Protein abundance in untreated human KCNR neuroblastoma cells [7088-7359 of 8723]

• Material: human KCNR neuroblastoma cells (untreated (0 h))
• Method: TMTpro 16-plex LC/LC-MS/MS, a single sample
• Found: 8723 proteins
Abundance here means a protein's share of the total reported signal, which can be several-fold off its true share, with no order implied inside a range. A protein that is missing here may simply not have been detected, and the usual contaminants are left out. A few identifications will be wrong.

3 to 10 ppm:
• ABCB4 Phosphatidylcholine translocator ABCB4 [P21439]
• ABCC2 ATP-binding cassette sub-family C member 2 [Q92887]
• ABHD14B Putative protein-lysine deacylase ABHD14B [Q96IU4]
• ACSL5 Long-chain-fatty-acid--CoA ligase 5 [Q9ULC5]
• AGPAT5 1-acyl-sn-glycerol-3-phosphate acyltransferase epsilon [Q9NUQ2]
• AKT1_105261996_144aa
• AMER3 APC membrane recruitment protein 3 [Q8N944]
• ANKRD46 Ankyrin repeat domain-containing protein 46 [Q86W74]
• ANKRD50 Ankyrin repeat domain-containing protein 50 [Q9ULJ7]
• ARG2 Arginase-2, mitochondrial [P78540]
• ARL1 ADP-ribosylation factor-like protein 1 [P40616]
• ARL15 ADP-ribosylation factor-like protein 15 [Q9NXU5]
• ARMC7 Armadillo repeat-containing protein 7 [Q9H6L4]
• ATP11B Phospholipid-transporting ATPase IF [Q9Y2G3]
• B3GNT2 N-acetyllactosaminide beta-1,3-N-acetylglucosaminyltransferase 2 [Q9NY97]
• B3KUU7 cDNA FLJ40663 fis, clone THYMU2020289, highly similar to Dual specificity protein kinase CLK3
• B4DJZ7 cDNA FLJ54009, highly similar to Bardet-Biedl syndrome 1 protein
• B4DPB3 G protein-coupled receptor kinase
• B4DRQ6 Eyes absent homolog
• B4DUE5 cDNA FLJ58245, highly similar to Receptor-type tyrosine-protein phosphatase epsilon
• B4E2Z4 cDNA FLJ61079, moderately similar to FH1/FH2 domain-containing protein
• B7Z1X7 cDNA FLJ59017
• BBS7 BBSome complex member BBS7 [Q8IWZ6]
• BDP1 Transcription factor TFIIIB component B'' homolog [A6H8Y1]
• BEND7 BEN domain-containing protein 7 [Q8N7W2]
• BLOC1S3 Biogenesis of lysosome-related organelles complex 1 subunit 3 [Q6QNY0]
• BMP1 Bone morphogenetic protein 1 [P13497]
• BMP7 Bone morphogenetic protein 7 [P18075]
• BTD Biotinidase [P43251]
• BUD31 Protein BUD31 homolog [P41223]
• C12orf43 Protein CUSTOS [F5H7W8]
• C19orf25 UPF0449 protein C19orf25 [Q9UFG5]
• C2CD3 C2 domain-containing protein 3 [Q4AC94]
• C6orf132 Uncharacterized protein C6orf132 [Q5T0Z8]
• C6orf89 Bombesin receptor-activated protein C6orf89 [Q6UWU4]
• C9orf72 Guanine nucleotide exchange factor C9orf72 [Q96LT7]
• CALCOCO1 Calcium-binding and coiled-coil domain-containing protein 1 [Q9P1Z2]
• CCDC14 Coiled-coil domain-containing protein 14 [Q49A88]
• CCDC82 Coiled-coil domain-containing protein 82 [Q8N4S0]
• CCHCR1 Alpha-helical coiled-coil rod protein [A2ABH1]
• CCNY Cyclin-Y [Q8ND76]
• CCZ1 Vacuolar fusion protein CCZ1 homolog [P86791]
• CENPM Centromere protein M [Q9NSP4]
• CENPN Centromere protein N [Q96H22]
• CEP104 Centrosomal protein of 104 kDa [O60308]
• CILP2 Cartilage intermediate layer protein 2 [Q8IUL8]
• CLN6 Ceroid-lipofuscinosis neuronal protein 6 [Q9NWW5]
• CLUAP1 Clusterin-associated protein 1 [Q96AJ1]
• COQ8B Atypical kinase COQ8B, mitochondrial [Q96D53]
• CPNE4 Copine-4 [Q96A23]
• CROCC2 Ciliary rootlet coiled-coil protein 2 [H7BZ55]
• CST3 Cystatin-C [P01034]
• CTSF Cathepsin F [Q9UBX1]
• DAPK3 Death-associated protein kinase 3 [O43293]
• DCBLD2 Discoidin, CUB and LCCL domain-containing protein 2 [Q96PD2]
• DCLK3 Serine/threonine-protein kinase DCLK3 [Q9C098]
• DEAF1 Deformed epidermal autoregulatory factor 1 homolog [O75398]
• DENND4A C-myc promoter-binding protein [Q7Z401]
• DGCR6L Protein DGCR6L [Q9BY27]
• DGKZ Diacylglycerol kinase zeta [Q13574]
• DHX32 Putative pre-mRNA-splicing factor ATP-dependent RNA helicase DHX32 [Q7L7V1]
• DLC1 Rho GTPase-activating protein 7 [Q96QB1]
• DNAJC14 DnaJ homolog subfamily C member 14 [Q6Y2X3]
• DNLZ DNL-type zinc finger protein [Q5SXM8]
• DNMBP Dynamin-binding protein [Q6XZF7]
• DOC2A Double C2-like domain-containing protein alpha [Q14183]
• DONSON Protein downstream neighbor of Son [Q9NYP3]
• DPP8 Dipeptidyl peptidase 8 [Q6V1X1]
• DPY19L1 Probable C-mannosyltransferase DPY19L1 [A0A1B0GW05]
• DPYD Dihydropyrimidine dehydrogenase [NADP(+)] [Q12882]
• DSP Desmoplakin [P15924]
• DTX1 E3 ubiquitin-protein ligase DTX1 [Q86Y01]
• DUS2 tRNA-dihydrouridine(20) synthase [NAD(P)+]-like [Q9NX74]
• DUSP23 Dual specificity protein phosphatase 23 [Q9BVJ7]
• DUSP3 Dual specificity protein phosphatase 3 [P51452]
• E2F5 Transcription factor E2F5 [Q15329]
• EAF1 ELL-associated factor 1 [Q96JC9]
• EAPP E2F-associated phosphoprotein [Q56P03]
• EFCAB7 EF-hand calcium-binding domain-containing protein 7 [A8K855]
• EHBP1L1 EH domain-binding protein 1-like protein 1 [Q8N3D4]
• EMC4 ER membrane protein complex subunit 4 [Q5J8M3]
• ENOX1 Ecto-NOX disulfide-thiol exchanger 1 [Q8TC92]
• ERCC6 DNA excision repair protein ERCC-6 [Q03468]
• FANCB Fanconi anemia group B protein [Q8NB91]
• FASTKD3 FAST kinase domain-containing protein 3, mitochondrial [Q14CZ7]
• FBF1 Fas-binding factor 1 [Q8TES7]
• FBXO5 F-box only protein 5 [Q9UKT4]
• FEZ2 Fasciculation and elongation protein zeta-2 [Q9UHY8]
• FHL3 Four and a half LIM domains protein 3 [Q13643]
• FLJ00268 FLJ00268 protein [Q6ZML5]
• FNTA Protein farnesyltransferase/geranylgeranyltransferase type-1 subunit alpha [P49354]
• FRAS1 Extracellular matrix organizing protein FRAS1 [Q86XX4]
• FRMD4B FERM domain-containing protein 4B [Q9Y2L6]
• GALNT11 Polypeptide N-acetylgalactosaminyltransferase 11 [Q8NCW6]
• GCLM Glutamate--cysteine ligase regulatory subunit [P48507]
• GGACT Gamma-glutamylaminecyclotransferase [Q9BVM4]
• GINS1 DNA replication complex GINS protein PSF1 [Q14691]
• GNG10 Guanine nucleotide-binding protein G(I)/G(S)/G(O) subunit gamma-10 [P50151]
• GPR155 Lysosomal cholesterol signaling protein [Q7Z3F1]
• GPR179 Probable G-protein coupled receptor 179 [Q6PRD1]
• GRAMD1B Protein Aster-B [Q3KR37]
• GREB1L GREB1-like protein [Q9C091]
• GRIP2 Glutamate receptor-interacting protein 2 [Q9C0E4]
• H7C0S8 RPOL4c domain-containing protein
• HCN3 Potassium/sodium hyperpolarization-activated cyclic nucleotide-gated channel 3 [Q9P1Z3]
• HEBP2 Heme-binding protein 2 [Q9Y5Z4]
• INIP SOSS complex subunit C [Q9NRY2]
• INPP5B Type II inositol 1,4,5-trisphosphate 5-phosphatase [P32019]
• INTU Protein inturned [Q9ULD6]
• INVS Inversin [Q9Y283]
• ITGA3 Integrin alpha-3 [P26006]
• ITM2C Integral membrane protein 2C [Q9NQX7]
• J3QRE1 Nonsense-mediated mRNA decay factor SMG8
• JAM2 Junctional adhesion molecule B [P57087]
• KBTBD6 Kelch repeat and BTB domain-containing protein 6 [Q86V97]
• KBTBD7 Kelch repeat and BTB domain-containing protein 7 [Q8WVZ9]
• KCTD20 BTB/POZ domain-containing protein KCTD20 [Q7Z5Y7]
• KHDC4 KH homology domain-containing protein 4 [Q7Z7F0]
• KIF18B Kinesin-like protein KIF18B [Q86Y91]
• KLHDC4 Kelch domain-containing protein 4 [Q8TBB5]
• KLHL42 Kelch-like protein 42 [Q9P2K6]
• KRT19 Keratin, type I cytoskeletal 19 [P08727]
• LLGL2 LLGL scribble cell polarity complex component 2 [Q6P1M3]
• LRFN3 Leucine-rich repeat and fibronectin type-III domain-containing protein 3 [Q9BTN0]
• MAEA E3 ubiquitin-protein transferase MAEA [Q7L5Y9]
• MAGEF1 Melanoma-associated antigen F1 [Q9HAY2]
• MAP3K2 Mitogen-activated protein kinase kinase kinase 2 [Q9Y2U5]
• MBTPS1 Membrane-bound transcription factor site-1 protease [Q14703]
• MEGF8 Multiple epidermal growth factor-like domains protein 8 [Q7Z7M0]
• MELK Maternal embryonic leucine zipper kinase [Q14680]
• MFSD6 Major facilitator superfamily domain-containing protein 6 [Q6ZSS7]
• MICU2 Calcium uptake protein 2, mitochondrial [Q8IYU8]
• MID1 E3 ubiquitin-protein ligase Midline-1 [O15344]
• MMGT1 ER membrane protein complex subunit 5 [Q8N4V1]
• MPHOSPH9 M-phase phosphoprotein 9 [Q99550]
• MTBP Mdm2-binding protein [Q96DY7]
• MTRF1 Peptide chain release factor 1, mitochondrial [O75570]
• MTSS2 Protein MTSS 2 [Q765P7]
• MUL1 Mitochondrial ubiquitin ligase activator of NFKB 1 [Q969V5]
• NAB1 NGFI-A-binding protein 1 [Q13506]
• NCR3LG1 Natural cytotoxicity triggering receptor 3 ligand 1 [Q68D85]
• NDUFB7 NADH dehydrogenase [ubiquinone] 1 beta subcomplex subunit 7 [P17568]
• NEK2 Serine/threonine-protein kinase Nek2 [P51955]
• NELL2 Protein kinase C-binding protein NELL2 [Q99435]
• NGRN Neugrin [Q9NPE2]
• NOTCH2 Neurogenic locus notch homolog protein 2 [Q04721]
• NPM2 Nucleoplasmin-2 [Q86SE8]
• NT5C3B 7-methylguanosine phosphate-specific 5'-nucleotidase [Q969T7]
• NUP42 Nucleoporin NUP42 [O15504]
• NXT2 NTF2-related export protein 2 [Q9NPJ8]
• NYNRIN Protein NYNRIN [Q9P2P1]
• OAS3 2'-5'-oligoadenylate synthase 3 [Q9Y6K5]
• ODAD2 Outer dynein arm-docking complex subunit 2 [Q5T2S8]
• PAAT ATPase PAAT [Q9H8K7]
• PALB2 Partner and localizer of BRCA2 [Q86YC2]
• PALMD Palmdelphin [Q9NP74]
• PAN3 PAN2-PAN3 deadenylation complex subunit PAN3 [Q58A45]
• PARP4 Protein mono-ADP-ribosyltransferase PARP4 [Q9UKK3]
• PAXIP1 PAX-interacting protein 1 [Q6ZW49]
• PBXIP1 Pre-B-cell leukemia transcription factor-interacting protein 1 [Q96AQ6]
• PCDHB14 Protocadherin beta-14 [Q9Y5E9]
• PCDHB3 Protocadherin beta-3 [Q9Y5E6]
• PDIA2 Protein disulfide-isomerase A2 [Q13087]
• PDPK1 3-phosphoinositide-dependent protein kinase 1 [O15530]
• PENK Proenkephalin-A [P01210]
• PHC3 Polyhomeotic-like protein 3 [Q8NDX5]
• PHF12 PHD finger protein 12 [Q96QT6]
• PI4K2B Phosphatidylinositol 4-kinase type 2-beta [Q8TCG2]
• PI4KB Phosphatidylinositol 4-kinase beta [Q9UBF8]
• PIANP PILR alpha-associated neural protein [Q8IYJ0]
• PIGO GPI ethanolamine phosphate transferase 3, catalytic subunit [Q8TEQ8]
• PIGT GPI-anchor transamidase component PIGT [Q969N2]
• PIGU GPI-anchor transamidase component PIGU [Q9H490]
• PIGW Glucosaminyl-phosphatidylinositol-acyltransferase PIGW [Q7Z7B1]
• PLD1 Phospholipase D1 [Q13393]
• PLEKHG5 Pleckstrin homology domain-containing family G member 5 [O94827]
• PLOD2 Procollagen-lysine,2-oxoglutarate 5-dioxygenase 2 [O00469]
• PLPPR4 Phospholipid phosphatase-related protein type 4 [Q7Z2D5]
• PLXNB3 Plexin-B3 [Q9ULL4]
• PPCS Phosphopantothenate--cysteine ligase [Q9HAB8]
• PPP1R16A Protein phosphatase 1 regulatory subunit 16A [Q96I34]
• PPP1R26 Protein phosphatase 1 regulatory subunit 26 [Q5T8A7]
• PPP1R35 Protein phosphatase 1 regulatory subunit 35 [Q8TAP8]
• PPP1R3D Protein phosphatase 1 regulatory subunit 3D [O95685]
• PPP1R3F Protein phosphatase 1 regulatory subunit 3F [Q6ZSY5]
• PRKAR1B cAMP-dependent protein kinase type I-beta regulatory subunit [P31321]
• PRNP Major prion protein [P04156]
• PSD2 PH and SEC7 domain-containing protein 2 [Q9BQI7]
• PUSL1 tRNA pseudouridine synthase-like 1 [Q8N0Z8]
• Q6ZQP0 cDNA FLJ46612 fis, clone TKIDN2011051
• R3HDM2 R3H domain-containing protein 2 [Q9Y2K5]
• RAB25 Ras-related protein Rab-25 [P57735]
• RAB28 Ras-related protein Rab-28 [P51157]
• RAD51C DNA repair protein RAD51 homolog 3 [O43502]
• RBBP8 DNA endonuclease RBBP8 [Q99708]
• RBCK1 RanBP-type and C3HC4-type zinc finger-containing protein 1 [Q9BYM8]
• RETREG3 Reticulophagy regulator 3 [Q86VR2]
• RGS12 Regulator of G-protein signaling 12 [O14924]
• RHOF Rho-related GTP-binding protein RhoF [Q9HBH0]
• RNF167_4843926_394aa
• RPGR X-linked retinitis pigmentosa GTPase regulator [Q92834]
• RWDD1 RWD domain-containing protein 1 [Q9H446]
• RYBP RING1 and YY1-binding protein [Q8N488]
• RYR1 Ryanodine receptor 1 [P21817]
• SBK1 Serine/threonine-protein kinase SBK1 [Q52WX2]
• SCAMP5_75287980_89aa
• SCFD2 Sec1 family domain-containing protein 2 [Q8WU76]
• SEC31B Protein transport protein Sec31B [Q9NQW1]
• SEMA3A Semaphorin-3A [Q14563]
• SERGEF Secretion-regulating guanine nucleotide exchange factor [Q9UGK8]
• SH3GL3 Endophilin-A3 [Q99963]
• SLC17A5 Solute carrier family 17 (Anion/sugar transporter), member 5, isoform CRA_a [H0UI05]
• SLC20A1 Sodium-dependent phosphate transporter 1 [Q8WUM9]
• SLC25A33 Solute carrier family 25 member 33 [Q9BSK2]
• SLC27A2 Long-chain fatty acid transport protein 2 [O14975]
• SLC29A1 Equilibrative nucleoside transporter 1 [Q99808]
• SLC29A3 Equilibrative nucleoside transporter 3 [Q9BZD2]
• SLC35E1 Solute carrier family 35 member E1 [Q96K37]
• SLIT2 Slit homolog 2 protein [O94813]
• SLX4IP Protein SLX4IP [Q5VYV7]
• SMAD3 Mothers against decapentaplegic homolog 3 [P84022]
• SMTN Smoothelin [P53814]
• SNRNP48 U11/U12 small nuclear ribonucleoprotein 48 kDa protein [Q6IEG0]
• SNTA1 Alpha-1-syntrophin [Q13424]
• SOX9 Transcription factor SOX-9 [P48436]
• SP1 Transcription factor Sp1 [P08047]
• SP3 Transcription factor Sp3 [Q02447]
• SPG21 Maspardin [Q9NZD8]
• SPIN2B Spindlin-2B [Q9BPZ2]
• ST6GAL1 Beta-galactoside alpha-2,6-sialyltransferase 1 [P15907]
• SVIP Small VCP/p97-interacting protein [Q8NHG7]
• SYT11 Synaptotagmin-11 [Q9BT88]
• TAB1 TGF-beta-activated kinase 1 and MAP3K7-binding protein 1 [Q15750]
• TAF13 Transcription initiation factor TFIID subunit 13 [Q15543]
• TBC1D12 TBC1 domain family member 12 [O60347]
• TCAIM T-cell activation inhibitor, mitochondrial [Q8N3R3]
• TET2 Methylcytosine dioxygenase TET2 [Q6N021]
• TGIF2LX Homeobox protein TGIF2LX [Q8IUE1]
• THAP11 THAP domain-containing protein 11 [Q96EK4]
• TIMM10 Mitochondrial import inner membrane translocase subunit Tim10 [P62072]
• TMCC3 Transmembrane and coiled-coil domain protein 3 [Q9ULS5]
• TMCO3 Transmembrane and coiled-coil domain-containing protein 3 [Q6UWJ1]
• TMEM104 Transmembrane protein 104 [Q8NE00]
• TMEM198 Transmembrane protein 198 [Q66K66]
• TMEM67 Meckelin [Q5HYA8]
• TOMM40L Mitochondrial import receptor subunit TOM40B [Q969M1]
• TPGS2 Tubulin polyglutamylase complex subunit 2 [Q68CL5]
• TRMT13 tRNA:m(4)X modification enzyme TRM13 homolog [Q9NUP7]
• TRPC4 Short transient receptor potential channel 4 [Q9UBN4]
• TTLL4 Tubulin monoglutamylase TTLL4 [Q14679]
• TYW1 S-adenosyl-L-methionine-dependent tRNA 4-demethylwyosine synthase TYW1 [Q9NV66]
• UBE2J1 Ubiquitin-conjugating enzyme E2 J1 [Q9Y385]
• UBTD1 Ubiquitin domain-containing protein 1 [Q9HAC8]
• UMAD1 UBAP1-MVB12-associated (UMA)-domain containing protein 1 [C9J7I0]
• USP31 Ubiquitin carboxyl-terminal hydrolase 31 [Q70CQ4]
• UXS1 UDP-glucuronic acid decarboxylase 1 [Q8NBZ7]
• WDFY4 WD repeat- and FYVE domain-containing protein 4 [Q6ZS81]
• WDR24 GATOR2 complex protein WDR24 [Q96S15]
• WDR6 tRNA (34-2'-O)-methyltransferase regulator WDR6 [Q9NNW5]
• WDR73 Integrator complex assembly factor WDR73 [Q6P4I2]
• XPR1 Solute carrier family 53 member 1 [Q9UBH6]
• YIF1B Protein YIF1B [Q5BJH7]
• ZBED4 Zinc finger BED domain-containing protein 4 [O75132]
• ZBTB8OS Protein archease [Q8IWT0]
• ZC3H3 Zinc finger CCCH domain-containing protein 3 [Q8IXZ2]
• ZGRF1 5'-3' DNA helicase ZGRF1 [Q86YA3]
• ZMAT3 Zinc finger matrin-type protein 3 [Q9HA38]
• ZMYM1 Zinc finger MYM-type protein 1 [Q5SVZ6]
• ZNF608 Zinc finger protein 608 [Q9ULD9]
• ZNF865 Zinc finger protein 865 [P0CJ78]
• ZNHIT3 Zinc finger HIT domain-containing protein 3 [Q15649]
• ZSCAN25 Zinc finger and SCAN domain-containing protein 25 [Q6NSZ9]